APOL3 – Apolipoprotein L3 in Homo sapiens [O95236]

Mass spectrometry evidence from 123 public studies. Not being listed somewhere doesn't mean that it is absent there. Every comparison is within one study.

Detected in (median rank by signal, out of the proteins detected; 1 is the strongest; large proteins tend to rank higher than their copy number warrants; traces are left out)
pleura: rank 1100 of 5500 (1 study)
blood: rank 940 of 3400 (1 study)
macrophages: rank 980 of 3600 (2 studies, 720 to 1200)
CD4+ CAR-T cells: rank 1400 of 5100 (1 study)
monocyte-derived macrophages: rank 1300 of 4300 (5 studies, 710 to 2500)
liver spheroids: rank 1500 of 5900 (1 study)
CD8+ CAR-T cells: rank 1600 of 6400 (1 study)
SD-1 cells: rank 1600 of 5700 (1 study)
T cells: rank 1800 of 5100 (3 studies, 1700 to 2700)
pericytes (Homo sapiens with Human immunodeficiency virus 1 with Severe acute respiratory syndrome coronavirus 2): rank 2100 of 6500 (1 study)
hepatocyte spheroids: rank 1600 of 3200 (3 studies, 1400 to 1600)
pericytes (Homo sapiens with Severe acute respiratory syndrome coronavirus 2): rank 2300 of 6500 (1 study)
OCI-Ly1 cells: rank 2500 of 7900 (1 study)
vertebra bone marrow: rank 2200 of 5400 (1 study)
pericytes: rank 2500 of 6500 (1 study)
pelvis bone marrow: rank 2400 of 5500 (1 study)
dermal lymphatic endothelial cells: rank 2200 of 4600 (1 study)
breast tumor: rank 2700 of 6700 (1 study)
liver: rank 2300 of 4900 (13 studies, middle half 2100 to 2600)
lung: rank 2900 of 7300 (4 studies, 1300 to 4000)
soleus muscle: rank 2600 of 5800 (1 study)
primary hepatocytes: rank 2600 of 5400 (2 studies, 2500 to 2600)
memory T cells: rank 2600 of 5500 (1 study)
liver endothelial cells: rank 3300 of 8400 (1 study)
hepatocytes: rank 2300 of 4300 (6 studies, 1800 to 3000)
MM.1S cells: rank 3000 of 6900 (4 studies, 2400 to 3600)
Ramos cells: rank 3000 of 6800 (1 study)
naive T cells: rank 2800 of 5400 (1 study)
Burkitt lymphoma tumor: rank 2700 of 4900 (1 study)
CD4+CCR6+ T cells: rank 2700 of 5000 (1 study)
JJN-3 cells: rank 3600 of 8400 (1 study)
LNCaP AI cells: rank 3300 of 6700 (1 study)
skull bone marrow: rank 2700 of 4300 (1 study)
kidney endothelial cells: rank 3800 of 8500 (1 study)
peripheral blood mononuclear cells: rank 3300 of 6300 (3 studies, 2500 to 3600)
brain endothelial cells: rank 3800 of 8500 (1 study)
melanoma: rank 3600 of 7300 (1 study)
HUVEC: rank 3900 of 8900 (2 studies, 3000 to 4900)
vertebra: rank 3200 of 5700 (1 study)
NALM-6 cells: rank 3800 of 8100 (1 study)
intermediate monocytes: rank 2700 of 4100 (1 study)
bronchoalveolar lavage fluid: rank 2900 of 4600 (1 study)
head and neck squamous cell carcinoma tumor: rank 4100 of 9200 (1 study)
pancreatic tumor: rank 3900 of 8200 (2 studies, 3700 to 4100)
CD4+ T cells: rank 3800 of 7700 (2 studies, 3300 to 4400)
liver sinusoidal endothelial cells: rank 3600 of 6800 (1 study)
endothelial colony forming cells: rank 4000 of 8300 (1 study)
HMy2.C1R cells: rank 3900 of 7700 (1 study)
lung endothelial cells: rank 4100 of 8500 (1 study)
metastatic pancreatic ductal adenocarcinoma tumor: rank 3700 of 7000 (1 study)
breast: rank 3500 of 5900 (1 study)
mobilized peripheral blood CD34+ cells: rank 4100 of 8300 (1 study)
mesenchymal stem cells: rank 3800 of 6800 (1 study)
skull: rank 3300 of 5100 (1 study)
aortic endothelial cells: rank 4400 of 8600 (1 study)
SET-2 cells: rank 3700 of 5900 (1 study)
dermal microvascular endothelial cells: rank 3900 of 6500 (1 study)
ovarian tumor: rank 4700 of 8900 (1 study)
cardiac endothelial cells: rank 4600 of 8400 (1 study)
MOLT-4 cells: rank 4100 of 6100 (1 study)
synovial membrane: rank 4500 of 7000 (1 study)
lymphoma cell lines: rank 5200 of 9100 (1 study)
placenta barrier model: rank 4600 of 7000 (1 study)
SEM cells: rank 5100 of 8100 (1 study)
blood outgrowth endothelial cells: rank 5400 of 8300 (1 study)
Jurkat cells: rank 5200 of 7500 (1 study)
K562 cells: rank 5700 of 8100 (1 study)
colorectal tumor: rank 6800 of 10000 (1 study)

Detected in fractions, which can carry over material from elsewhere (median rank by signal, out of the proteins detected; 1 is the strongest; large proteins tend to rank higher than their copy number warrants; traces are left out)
blood plasma, depleted of abundant proteins: rank 390 of 2200 (2 studies, 380 to 400)
P493-6 cells, membranes: rank 510 of 2700 (1 study)

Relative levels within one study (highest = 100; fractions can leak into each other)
pleura cancer cell lines 100, thyroid cancer cells 57, bone cancer cell lines 25
HCC70 cells 100, HCC1937 cells 52, HCC1187 cells 37, BT-549 cells 30, down to MCF7 cells 13
SD-1 cells 100, SET-2 cells 22, KG-1a cells 9, RS4;11 cells 5, down to HEL92.1.7 cells 4
COG-LL-356h cells 100, MHH-CALL-3 cells 93, CCRF-SB cells 77, NALL-1 cells 70, down to A3 cells 13

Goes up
6 Gy irradiation (48 h) vs untreated, in PBRM1 knockout cells — human 1BR3-hTERT immortalized fibroblasts — 1.5x (n=2)
gefitinib (48 h) vs untreated, both with control siRNA — human A431 epidermoid carcinoma cells — 1.3x (n=3)
IFN-beta deltaS13 10x vs mock — human A549 lung epithelial cells carrying an ISG15-promoter Renilla reporter (AIR cells) — quantified only in dS13 IFNb 10x (n=3)
interferon gamma vs untreated — cultured human aortic endothelial cells — 13x (n=2)
EBV infection (4 days) vs uninfected — primary B cells isolated from human peripheral blood and cultured — 1.4x (n=3)
EBV infection (7 days) vs uninfected — primary B cells isolated from human peripheral blood and cultured — 1.5x (n=3)
EBV infection (14 days) vs uninfected — primary B cells isolated from human peripheral blood and cultured — 1.4x (n=3)
interferon gamma vs untreated — human blood outgrowth endothelial cells grown in culture — 22x (n=3)
interferon gamma vs untreated — cultured human brain endothelial cells — 14x (n=3)
ancestral SARS-CoV-2 (3 days) vs UV-inactivated ancestral virus — human Calu-3 lung adenocarcinoma cells — 1.7x (n=3)
ancestral SARS-CoV-2 (3 days) vs not infected — human Calu-3 lung adenocarcinoma cells — 1.6x (n=3)
alpha variant SARS-CoV-2 (3 days) vs not infected — human Calu-3 lung adenocarcinoma cells — 1.5x (n=3)
ancestral SARS-CoV-2 (7 days) vs UV-inactivated ancestral virus — human Calu-3 lung adenocarcinoma cells — 2.1x (n=3); this study has 2 more such comparisons
TWS119 (7 µmol/L) vs DMSO — chronically stimulated human primary CD8+ T cells expanded in culture — 1.9x (n=3)
FBL knockdown vs scrambled control, 96 h — cultured human cells — 1.6x (n=3)
STM METTL3 inhibitor vs DMSO — cultured human cells — 1.5x (n=4)
rosiglitazone vs solvent control — adipocytes differentiated in culture from stromal vascular fraction cells of human subcutaneous adipose tissue — 2.1x (n=7)
DRESS vs healthy skin — pan-cytokeratin-positive keratinocytes laser-microdissected from FFPE skin biopsies of people — quantified only in DRESS (n=5)
toxic epidermal necrolysis vs healthy skin — pan-cytokeratin-positive keratinocytes laser-microdissected from FFPE skin biopsies of people — quantified only in TEN (n=5)
late basophilic stage vs proerythroblast/early basophilic stage — FACS-sorted erythroid cells from in vitro differentiation of human CD34+ hematopoietic stem and progenitor cells — 1.6x (n=4)
interferon gamma vs untreated — cultured human umbilical vein endothelial cells — 11x (n=3)
IFNγ plus LPS (48 h) vs untreated — macrophages differentiated from human induced pluripotent stem cells — quantified only in M1 IFNγ+LPS (n=3)
IFNγ plus LPS vs IL-4 (48 h) — macrophages differentiated from human induced pluripotent stem cells — quantified only in M1 IFNγ+LPS (n=3)
LPS (6 h) vs unstimulated — human iPSC-derived macrophages (KOLF2 line) differentiated in culture — 5.2x (n=3)
LPS (24 h) vs unstimulated — human iPSC-derived macrophages (KOLF2 line) differentiated in culture — 2.4x (n=3)
hepatocellular carcinoma vs intrahepatic cholangiocarcinoma on normal liver — fresh-frozen tumour tissue from patients with liver or bile duct cancers — 8.5x (n=6)
interferon gamma vs untreated — cultured human liver endothelial cells — 9.8x (n=3)
10 nM R1881 vs ethanol vehicle — human LNCaP cells grown in charcoal-stripped serum medium — 2.3x (n=3)
interferon gamma vs untreated — cultured human lung endothelial cells — 12x (n=3)
M1 macrophages vs monocytes — monocyte-derived myeloid cells from healthy human blood donors vs monocytes from healthy human blood donors — 37x (n=3)
IFNγ (250 U/ml, 48 h) vs untreated — human MD55A3 melanoma cells — 54x (n=2)
palbociclib (7 days) vs DMSO, in serum-containing medium — human MDA-MB-231 breast cancer cells — 1.7x (n=2)
wild-type FLI1 overexpression vs empty vector — human MEG-01 megakaryoblastic cells — 1.6x (n=4)
YKL-06-102 (24 h) vs DMSO — human MM.1S multiple myeloma cells — 1.3x (n=2)
M1 polarization (LPS + IFN-gamma) vs M2 polarization (IL-4 + IL-13) — in vitro polarized macrophages derived from blood monocytes of healthy donors — 4.7x (n=3)
IFN-γ (24 h) vs no IFN-γ, both with negative control siRNA — human NCI-H1944 lung adenocarcinoma cells — 2.8x (n=3)
IFN-γ (48 h) vs no IFN-γ, both with negative control siRNA — human NCI-H1944 lung adenocarcinoma cells — 2.4x (n=3)
IFN-γ (24 h) vs no IFN-γ, both with PTP4A1 siRNA — human NCI-H1944 lung adenocarcinoma cells — 2x (n=3)
IFN-γ (48 h) vs no IFN-γ, both with PTP4A1 siRNA — human NCI-H1944 lung adenocarcinoma cells — 1.8x (n=3)
DOT1L inhibitor vs DMSO — human OCI-Ly8 diffuse large B cell lymphoma cells — 1.5x (n=4)
500 nM brequinar (7 days) vs DMSO — human PaTu-8902 pancreatic cancer cells — 3.4x (n=3)
5 uM brequinar (7 days) vs DMSO — human PaTu-8902 pancreatic cancer cells — 3.3x (n=3)
rosiglitazone vs DMSO (8 days) — in vitro differentiated human SGBS adipocytes — 1.9x (n=3)
2 days after wounding vs 1 day after wounding — full-thickness skin biopsies from leg wounds of healthy older adults — 3.8x (n=14)
laminar vs oscillatory shear stress — human umbilical vein endothelial cells (HUVEC) cultured under flow or static conditions — 2.6x (n=4)

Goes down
adrenocortical tumour vs normal adrenal tissue — adrenal gland tissue from children — 2.5x (n=32)
COVID-19 patients vs healthy controls — high-abundance-protein-depleted serum from adult humans — 2.5x (n=7)
serum-free substitute vs fetal bovine serum at seeding, 1 week culture — 3D spheroids of primary human hepatocytes — 1.9x (n=4)
activation for 18 h vs unstimulated — human Jurkat T cells — 1.8x (n=3)
TGF-β for 48 h (samples labelled tgfb_1ug) vs untreated — primary human kidney proximal tubular epithelial cells (hTECs) expanded in culture — 1.4x (n=3)
TGF-β for 48 h (samples labelled tgfb_2ug) vs untreated — primary human kidney proximal tubular epithelial cells (hTECs) expanded in culture — 1.3x (n=3)
hepatocellular carcinoma tumor vs adjacent non-tumor tissue — liver tissue from patients with hepatocellular carcinoma — 2.6x (n=124)
hepatocellular carcinoma tumor vs adjacent non-tumorous liver — immune cell-depleted cell pellets (tumor, hepatocyte and stromal cells) from liver tissue of patients with hepatocellular carcinoma — 1.9x (n=29)
M2a vs M1 polarization, both in 2D culture — human macrophages cultured on type I collagen — 3.9x (n=2)
M2a (M-CSF, then IL-4 and IL-13) vs M1 (GM-CSF, then LPS and IFN-γ) — primary human monocyte-derived macrophages differentiated in vitro from blood CD14+ monocytes — quantified only in M1 (n=4)
M2c (M-CSF, then IL-10) vs M1 (GM-CSF, then LPS and IFN-γ) — primary human monocyte-derived macrophages differentiated in vitro from blood CD14+ monocytes — quantified only in M1 (n=4)
RMC-7977 (168 h) vs DMSO — human PANC-1 pancreatic cancer cells — 2.2x (n=3)
chronic vs acute stimulation at day 6 — in vitro stimulated primary human T cells — 3.3x (n=3)
chronic vs acute stimulation at day 8 — in vitro stimulated primary human T cells — 3.2x (n=3)
oscillatory shear stress vs static — human umbilical vein endothelial cells (HUVEC) cultured under flow or static conditions — 1.9x (n=4)

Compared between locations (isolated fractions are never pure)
primary adipocytes vs stromal vascular fraction — Homo sapiens — 6x lower (n=7)
MAIT cells vs non-MAIT CD3+ T cells — FACS-sorted T cell populations from peripheral blood of healthy adult volunteers — 2.4x higher (n=3)
isolated cerebral vessels vs bulk cortical tissue — cortical brain tissue of healthy adult humans — quantified only in Isolated vessels (n=4)

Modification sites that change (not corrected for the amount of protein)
K144 ubiquitylation (GlyGly on lysine) (O95236): atrial fibrillation vs sinus rhythm — left atrial appendage tissue of patients undergoing cardiac valve surgery — 1.6x higher (n=3)